# Homo sapiens TMEM87A, Transmembrane protein 87A (entries 1 to 290 of 581)

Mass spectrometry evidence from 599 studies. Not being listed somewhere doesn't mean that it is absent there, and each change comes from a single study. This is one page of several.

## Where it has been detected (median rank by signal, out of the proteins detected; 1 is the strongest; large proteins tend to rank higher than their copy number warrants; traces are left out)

K029A cells  no. 840 of 6600 (1 study)
KM12C cells  no. 1100 of 6800 (1 study)
KM12SM cells  no. 1100 of 6700 (1 study)
3D bone model  no. 810 of 3300 (1 study)
differentiated neural progenitor cells  no. 1300 of 5900 (1 study)
KM12L4a cells  no. 1200 of 5600 (1 study)
head and neck squamous cell carcinoma tumor  no. 1800 of 9200 (1 study)
bile duct  no. 1300 of 4600 (1 study)
N/TERT-1 keratinocytes  no. 1600 of 6900 (1 study)
MCF7 and T47D cells  no. 1700 of 7400 (1 study)
proximal tubular epithelial cells  no. 1600 of 6400 (1 study)
fibroblasts (Homo sapiens with Human betaherpesvirus 5)  no. 1800 of 6900 (1 study)
SNU-C5 cells (Homo sapiens with Escherichia coli)  no. 2100 of 9100 (1 study)
EBC-1 cells  no. 1500 of 5000 (2 studies, 1300 to 1700)
451Lu cells  no. 1400 of 4000 (1 study)
T47D cells  no. 1700 of 5600 (5 studies, 1600 to 2900)
PEO1 cells  no. 1800 of 6300 (1 study)
soleus muscle  no. 1700 of 5800 (1 study)
CaOV3 cells  no. 1600 of 5000 (1 study)
prostate tumor orthograft (Homo sapiens with Mus musculus)  no. 1200 of 3000 (1 study)
HPAF-II cells  no. 1600 of 4900 (1 study)
Ewing sarcoma cells  no. 2000 of 7300 (1 study)
urothelial cells  no. 2000 of 7500 (1 study)
HBLAK cells  no. 1100 of 2400 (1 study)
1BR3-hTERT cells  no. 2000 of 7400 (1 study)
SNU-C5 cells  no. 2100 of 8000 (1 study)
NCI-H292 cells  no. 1800 of 6000 (1 study)
MRC-5 cells (Homo sapiens with Simian adenovirus Y25 with Severe acute respiratory syndrome coronavirus 2)  no. 1800 of 5900 (1 study)
temporal artery  no. 1600 of 4200 (1 study)
MDA-MB-468 cells  no. 2000 of 6700 (3 studies, 1300 to 3500)
NB1 cells  no. 2200 of 8300 (2 studies, 1100 to 3300)
SK-MEL-28 cells  no. 2500 of 11000 (1 study)
urothelial cells (Homo sapiens with BK polyomavirus)  no. 2100 of 7500 (1 study)
MRC-5 cells  no. 1900 of 5900 (1 study)
LGG275 astrocytoma cells  no. 1800 of 5300 (1 study)
NCI-H929 cells  no. 2300 of 8500 (1 study)
placenta barrier model  no. 2100 of 7000 (1 study)
retinal pigment epithelium  no. 2100 of 7100 (1 study)
MDA-MB-231-LM2 cells  no. 1900 of 5600 (1 study)
NCI-H1568 cells  no. 2200 of 7200 (1 study)
prostate cancer cells  no. 2300 of 8400 (2 studies, 1700 to 3000)
fibroblasts (Homo sapiens with Murine respirovirus)  no. 2200 of 7300 (1 study)
kidney tubular epithelial cells  no. 2500 of 9200 (1 study)
LNCaP cells  no. 2000 of 6000 (7 studies, 830 to 2800)
SK-BR-3 cells  no. 1900 of 5600 (3 studies, 1500 to 2300)
aortic endothelial cells  no. 2400 of 8600 (1 study)
naive pluripotent stem cells  no. 1700 of 4300 (1 study)
Capan-2 cells  no. 1800 of 4900 (1 study)
hESC-derived organoids  no. 2200 of 7200 (1 study)
liver endothelial cells  no. 2400 of 8400 (1 study)
prostate cancer organoids  no. 2200 of 7100 (1 study)
LS1034 cells  no. 2300 of 7900 (1 study)
colorectal adenoma  no. 2100 of 6300 (2 studies, 1900 to 2300)
HT-29 cells  no. 2300 of 7500 (5 studies, 1800 to 4700)
iPSC-derived neuronal cells  no. 2300 of 7600 (1 study)
kidney organoids  no. 1800 of 4200 (1 study)
mesangial cells  no. 2200 of 6800 (1 study)
A673 cells  no. 2100 of 5900 (2 studies, 1600 to 2600)
colon goblet cells  no. 2200 of 6800 (1 study)
kidney endothelial cells  no. 2500 of 8500 (1 study)
brain endothelial cells  no. 2500 of 8500 (1 study)
organotypic epidermis  no. 2200 of 6700 (1 study)
astrocytes  no. 2100 of 5600 (1 study)
foreskin fibroblasts  no. 2300 of 7200 (1 study)
adipose-derived stem cells  no. 1500 of 3100 (1 study)
lung endothelial cells  no. 2600 of 8500 (1 study)
colon organoids  no. 2000 of 5400 (2 studies, 1700 to 2300)
patient-derived tumoroids  no. 2300 of 6600 (1 study)
WaGa cells (Homo sapiens with Merkel cell polyomavirus)  no. 1800 of 4000 (1 study)
occipital artery  no. 1800 of 4200 (1 study)
HT-1080 cells  no. 2600 of 8200 (3 studies, 2400 to 2800)
Huh7 cells (Homo sapiens with MERS coronavirus)  no. 2300 of 6900 (1 study)
colorectal cancer organoids  no. 2300 of 6300 (2 studies, 2000 to 2500)
DKFZ-BT66 cells  no. 2200 of 5700 (1 study)
PC-3 cells  no. 2200 of 6000 (8 studies, middle half 2000 to 3100)
enteroids  no. 2300 of 6300 (1 study)
breast tumor  no. 1800 of 3900 (4 studies, 1600 to 3400)
DKFZ-BT40 cells  no. 2200 of 5600 (1 study)
PL45 cells  no. 1500 of 2500 (1 study)
iPSC-derived astrocytes  no. 2400 of 6800 (3 studies, 1500 to 4400)
blood outgrowth endothelial cells  no. 2700 of 8300 (1 study)
ovarian tumor  no. 2500 of 7300 (3 studies, 1900 to 5100)
WM239A cells  no. 2500 of 7200 (1 study)
astrocytes (Homo sapiens with Human immunodeficiency virus 1 with Severe acute respiratory syndrome coronavirus 2)  no. 2200 of 5600 (1 study)
BT-474 cells  no. 2600 of 7700 (2 studies, 1600 to 3700)
U-87 MG cells  no. 2600 of 7400 (3 studies, 1400 to 3500)
HFFF-TERT fibroblasts (Homo sapiens with Human betaherpesvirus 5)  no. 2500 of 7000 (2 studies, 2400 to 2600)
gastric cancer cell lines  no. 2600 of 7500 (1 study)
DU145 cells  no. 2400 of 6200 (2 studies, 2200 to 2600)
OVCAR-3 cells  no. 2800 of 8700 (2 studies, 2600 to 3100)
NCI-H1975 cells  no. 2700 of 7900 (1 study)
HFF cells infected with parasites (Toxoplasma gondii with Homo sapiens)  no. 1900 of 4000 (1 study)
pancreatic tumor  no. 2800 of 8200 (2 studies, 2700 to 2800)
keratinocytes  no. 2000 of 4100 (2 studies, 1800 to 2200)
astrocytes (Homo sapiens with Severe acute respiratory syndrome coronavirus 2)  no. 2300 of 5600 (1 study)
dermal fibroblasts  no. 2400 of 6100 (4 studies, 1100 to 5400)
synovial membrane  no. 2600 of 7000 (1 study)
LPS141 cells  no. 2500 of 6600 (1 study)
UPMM2 cells  no. 1700 of 3000 (1 study)
GAMG cells  no. 2600 of 7000 (2 studies, 1600 to 3600)
cardiac endothelial cells  no. 2800 of 8400 (1 study)
pancreatic duct-like organoids  no. 2000 of 4200 (1 study)
intestinal epithelial cell monolayers  no. 2300 of 5500 (1 study)
HFF-1 cells (Homo sapiens with Human betaherpesvirus 5)  no. 2200 of 5100 (1 study)
H441 cells  no. 2700 of 7600 (3 studies, 1400 to 2800)
MKL-1 cells (Homo sapiens with Merkel cell polyomavirus)  no. 2000 of 3900 (1 study)
BLM cells  no. 2800 of 7700 (1 study)
VCaP cells  no. 2700 of 7100 (1 study)
glioma stem cells  no. 2900 of 8500 (2 studies, 1900 to 3900)
hepatic stellate cells  no. 2600 of 6400 (1 study)
lentoid bodies  no. 3000 of 8700 (1 study)
SU.86.86 cells  no. 2900 of 7900 (1 study)
SK-MEL-147 cells  no. 2900 of 8000 (1 study)
Hs 578T cells  no. 2400 of 5600 (2 studies, 1200 to 3600)
NALM-6 cells  no. 2900 of 8100 (1 study)
TT cells  no. 2900 of 8100 (1 study)
iPSC-derived neural cells  no. 3000 of 8300 (1 study)
iPSC-derived cardioids  no. 2200 of 4600 (1 study)
22Rv1 cells  no. 2600 of 6300 (4 studies, 1300 to 3500)
embryoid bodies  no. 2800 of 7200 (1 study)
ARPE-19 cells  no. 3000 of 8300 (1 study)
tumor pericytes  no. 2500 of 5600 (1 study)
Huh7 cells (Homo sapiens with SARS coronavirus)  no. 2700 of 6500 (1 study)
MCF7 cells  no. 2700 of 6400 (19 studies, middle half 2000 to 2900)
MEL202 R625G-DEG cells  no. 3000 of 7900 (1 study)
stem cell-derived cerebral organoids  no. 2500 of 5600 (1 study)
BxPC-3 cells  no. 1600 of 2400 (1 study)
jejunal enteroids  no. 2800 of 6700 (1 study)
HPDE cells  no. 1700 of 2500 (1 study)
SaOS-2 cells  no. 2800 of 7000 (1 study)
fibroblasts  no. 2600 of 5700 (6 studies, 1400 to 3700)
HFF-1 cells  no. 2900 of 7200 (2 studies, 2600 to 3200)
IMR-90 cells  no. 3000 of 7500 (1 study)
cultured cancer cells  no. 3100 of 8300 (1 study)
iPSC-derived neurons  no. 3000 of 7500 (4 studies, 1500 to 3700)
colorectal tumor  no. 3100 of 8000 (2 studies, 2600 to 3600)
LM2 cells  no. 3000 of 7400 (1 study)
exocrine pancreas  no. 2600 of 5800 (2 studies, 1600 to 3600)
JJN-3 cells  no. 3200 of 8400 (1 study)
bone marrow mesenchymal progenitor cells  no. 2000 of 3500 (1 study)
A375 cells  no. 2700 of 6100 (9 studies, middle half 2400 to 3300)
KARPAS-45 cells  no. 2000 of 3400 (1 study)
AGS cells  no. 2500 of 5300 (3 studies, 1800 to 3000)
UM-UC-3 cells  no. 2500 of 5200 (1 study)
cytotrophoblast progenitor cells  no. 1900 of 2900 (1 study)
granulosa cells  no. 2400 of 4600 (3 studies, 2200 to 3100)
SNU-423 cells  no. 2800 of 6600 (1 study)
Mast97 cells  no. 3300 of 8700 (1 study)
DAOY cells  no. 2700 of 5900 (2 studies)
A549 cells (Homo sapiens with Influenza A virus)  no. 3300 of 8800 (2 studies, 3200 to 3400)
NCI-H2030 cells  no. 2600 of 5600 (2 studies, 1700 to 3500)
ABC-1 cells  no. 2000 of 3300 (1 study)
trophectoderm stem cells  no. 1900 of 3000 (1 study)
bladder cancer cell lines  no. 2500 of 4900 (1 study)
OE33 cells  no. 2600 of 5500 (1 study)
Hep3B2.1-7 cells  no. 2900 of 6600 (1 study)
TEX cells  no. 2900 of 6800 (1 study)
fibroblasts (Homo sapiens with human cytomegalovirus)  no. 2900 of 6600 (1 study)
MAST109 cells  no. 3300 of 8700 (1 study)
iPSC-derived endothelial cells  no. 2900 of 6700 (1 study)
HCT116 cells  no. 2900 of 6700 (17 studies, middle half 2600 to 3400)
pheochromocytoma cells  no. 2200 of 3600 (1 study)
AML cells  no. 2900 of 6300 (2 studies, 2800 to 2900)
KURAMOCHI cells  no. 2600 of 5100 (1 study)
glioblastoma cells  no. 3100 of 7200 (3 studies, 1800 to 3300)
N/TERT keratinocytes  no. 2500 of 4700 (1 study)
valve interstitial cells  no. 3100 of 7600 (1 study)
liver  no. 2500 of 4700 (4 studies, 970 to 3100)
CuFi-5 cells  no. 2200 of 3700 (1 study)
SF188 cells  no. 1900 of 2800 (1 study)
SK-MEL-2 cells  no. 2900 of 6600 (1 study)
MelJuSo cells  no. 3000 of 6700 (1 study)
nasal mucosa  no. 2300 of 4000 (1 study)
HEL cells  no. 2700 of 5500 (1 study)
glioblastoma primary cells  no. 2000 of 3200 (1 study)
HaCaT cells  no. 3300 of 8400 (3 studies, 3100 to 3400)
CHME3 cells  no. 2200 of 3800 (1 study)
SW480 cells  no. 3100 of 7400 (6 studies, 1300 to 3900)
transplanted colon organoids  no. 2500 of 4700 (1 study)
iPSC-derived cardiac cells  no. 3000 of 6800 (1 study)
bone marrow mesenchymal stromal cells  no. 2800 of 5800 (1 study)
bone marrow plasma cells  no. 2600 of 4900 (2 studies, 2400 to 2800)
HSMM-C3 cells  no. 2400 of 4100 (1 study)
urinary bladder  no. 2500 of 4600 (1 study)
bronchial epithelial cells  no. 2500 of 4600 (2 studies, 1800 to 3200)
BE(2)-C cells  no. 3200 of 7400 (1 study)
metastatic pancreatic ductal adenocarcinoma tumor  no. 3100 of 7000 (1 study)
bone marrow mesenchymal stem cells  no. 3100 of 7100 (1 study)
liver sinusoidal endothelial cells  no. 3100 of 6800 (1 study)
RKO cells  no. 3100 of 7100 (4 studies, 2400 to 3800)
colon mucosa  no. 2600 of 4900 (1 study)
mesenchymal stem cells  no. 2100 of 3300 (3 studies, 1800 to 3600)
iPSC-derived retinal pigment epithelium  no. 3200 of 7600 (1 study)
cancer-associated fibroblasts  no. 3000 of 6700 (2 studies, 2300 to 3800)
pericytes  no. 3000 of 6500 (1 study)
iPSC-derived cortical neurons  no. 2600 of 4600 (1 study)
induced hepatocytes  no. 2900 of 5900 (1 study)
HepAD38 cells  no. 2500 of 4400 (1 study)
osteoblasts  no. 3200 of 7100 (1 study)
OKF6/TERT1 cells  no. 2400 of 4100 (1 study)
HL-60 cells  no. 2900 of 5800 (2 studies, 2600 to 3200)
Panc 10.05 cells  no. 2800 of 5500 (1 study)
Ishikawa cells  no. 2800 of 5400 (2 studies, 2500 to 3100)
pericytes (Homo sapiens with Severe acute respiratory syndrome coronavirus 2)  no. 3100 of 6500 (1 study)
Caco-2 cells (Homo sapiens with Severe acute respiratory syndrome coronavirus 2)  no. 3000 of 6300 (2 studies, 2500 to 3600)
HPAC cells  no. 3000 of 6100 (1 study)
K562 cells  no. 3300 of 7300 (7 studies, 2400 to 5600)
UPMM3 cells  no. 2200 of 3200 (1 study)
paraganglioma  no. 2300 of 3500 (1 study)
BT-20 cells  no. 3000 of 6000 (2 studies, 2800 to 3200)
testis  no. 2900 of 5700 (1 study)
HepG2 cells  no. 3300 of 7400 (14 studies, middle half 2900 to 4000)
iPSC-derived cardiomyocytes  no. 3100 of 6400 (4 studies, 2700 to 3900)
cholangiocytes  no. 3300 of 7500 (1 study)
SiHa cells (Homo sapiens with Human papillomavirus type 16)  no. 2400 of 3900 (1 study)
NCI-H660 cells  no. 3800 of 9500 (1 study)
pancreas  no. 3100 of 6300 (2 studies, 2300 to 3800)
trophectoderm-like cells  no. 3600 of 8600 (1 study)
iPSC-derived astrocytes (Homo sapiens with JC polyomavirus)  no. 3400 of 7600 (1 study)
KCNR cells  no. 3600 of 8700 (1 study)
limbal epithelial stem cells  no. 2500 of 4100 (1 study)
luminal progenitor cells  no. 3000 of 5800 (1 study)
gingival fibroblasts (Homo sapiens with Human alphaherpesvirus 1)  no. 2800 of 5200 (1 study)
H1299 cells  no. 3400 of 7500 (2 studies, 3100 to 3600)
SCC-25 cells  no. 2200 of 3300 (1 study)
diffuse intrinsic pontine glioma cells  no. 2400 of 3800 (1 study)
U2OS cells  no. 3300 of 7200 (8 studies, middle half 2700 to 4400)
cultured adipocytes  no. 3000 of 6000 (1 study)
pericytes (Homo sapiens with Human immunodeficiency virus 1 with Severe acute respiratory syndrome coronavirus 2)  no. 3200 of 6500 (1 study)
pancreatic stellate cells  no. 2600 of 4200 (1 study)
GSC456 glioblastoma stem cells  no. 3300 of 7000 (1 study)
Panc-1 cells  no. 3200 of 6600 (5 studies, 3000 to 4200)
induced pluripotent stem cells  no. 3500 of 7800 (12 studies, middle half 3000 to 4400)
OCI-AML3 cells  no. 2800 of 5100 (2 studies, 2200 to 3500)
LNCaP AI cells  no. 3300 of 6700 (1 study)
hTERT RPE-1 cells  no. 3600 of 7800 (2 studies, 3000 to 4100)
HFFF2 cells (Homo sapiens with Human betaherpesvirus 5)  no. 3300 of 6800 (1 study)
patient-derived glioblastoma cells  no. 2600 of 4100 (1 study)
Huh7 cells  no. 3500 of 7400 (9 studies, middle half 2700 to 3800)
BT40 cells  no. 2800 of 4600 (1 study)
SW620 cells  no. 3300 of 6800 (3 studies, 1800 to 4100)
HaCaT cells (Homo sapiens with Human alphaherpesvirus 1)  no. 3100 of 5800 (1 study)
BJ-5ta cells  no. 3300 of 6400 (1 study)
KM12 cells  no. 3000 of 5500 (2 studies, 1800 to 4300)
Merkel cell carcinoma xenograft tumor (Homo sapiens with Mus musculus)  no. 4200 of 11000 (1 study)
dermal lymphatic endothelial cells  no. 2800 of 4600 (1 study)
HUVEC  no. 3600 of 7500 (4 studies, 2500 to 3700)
AC16 cells  no. 3300 of 6500 (2 studies, 3200 to 3400)
A-498 cells  no. 3500 of 7400 (1 study)
OV231 cells  no. 3500 of 7200 (1 study)
Caco-2 cells  no. 3300 of 6300 (2 studies, 3000 to 3500)
NIH:OVCAR-3 cells  no. 2900 of 4900 (1 study)
KMS-34 cells  no. 2800 of 4700 (1 study)
Mono-Mac-6 cells  no. 3200 of 6000 (1 study)
BT-549 cells  no. 3500 of 7200 (2 studies, 2400 to 4600)
pancreatic cancer cells  no. 3500 of 7000 (2 studies, 2700 to 4200)
low-grade serous ovarian carcinoma cell lines  no. 3100 of 5500 (1 study)
peripheral blood AML blasts  no. 3100 of 5500 (1 study)
endothelial colony forming cells  no. 3800 of 8300 (1 study)
MDA-MB-231 cells  no. 3200 of 5900 (13 studies, middle half 2300 to 3800)
cancer cell lines  no. 3400 of 6600 (1 study)
skin fibroblasts  no. 2800 of 4400 (5 studies, 2100 to 3300)
kidney  no. 3400 of 6400 (1 study)
articular chondrocytes  no. 3600 of 7200 (1 study)
SK-N-BE(2) cells (Homo sapiens with Human alphaherpesvirus 3)  no. 3100 of 5600 (1 study)
lung tumor  no. 3200 of 5700 (4 studies, 2000 to 4200)
liver metastasis  no. 3500 of 7000 (1 study)
1321N1 cells  no. 4400 of 11000 (1 study)
trophoblast stem cells  no. 3000 of 5200 (2 studies, 2400 to 3600)
RH36 cells  no. 2800 of 4300 (1 study)
HAP1 cells  no. 3600 of 7100 (7 studies, 2400 to 5500)
lung  no. 3600 of 7300 (4 studies, 2400 to 4400)
SUM159PT cells  no. 3200 of 5600 (4 studies, 1700 to 3400)
bronchial epithelial cells (Homo sapiens with Severe acute respiratory syndrome-related coronavirus)  no. 3100 of 5400 (1 study)
SH-SY5Y cells  no. 4000 of 8700 (7 studies, 3300 to 5200)
SCC13 cells  no. 2800 of 4400 (1 study)
intestinal organoid monolayers (Homo sapiens with microbial community)  no. 3400 of 6300 (1 study)
SK-N-BE(2) cells  no. 3200 of 5600 (1 study)
cerebral organoids  no. 3500 of 6500 (4 studies, 2800 to 4500)
SK-MEL-239 cells  no. 3000 of 4700 (1 study)
A549 cells  no. 3900 of 7900 (11 studies, middle half 3500 to 4200)
BeWo b30 cells  no. 2700 of 4000 (1 study)
KGN cells  no. 2800 of 4100 (3 studies, 1900 to 2900)
OVCAR-8 cells  no. 3500 of 6300 (2 studies, 2700 to 4200)
DLD-1 cells  no. 3800 of 7800 (4 studies, 2700 to 4500)
thoracic aorta  no. 3600 of 6800 (1 study)
dentate gyrus  no. 3100 of 4900 (1 study)
cultured breast cell line  no. 3600 of 6900 (1 study)
U251 cells  no. 3600 of 6600 (2 studies, 3200 to 3900)
pancreatic islets  no. 3000 of 4700 (3 studies, 2000 to 4700)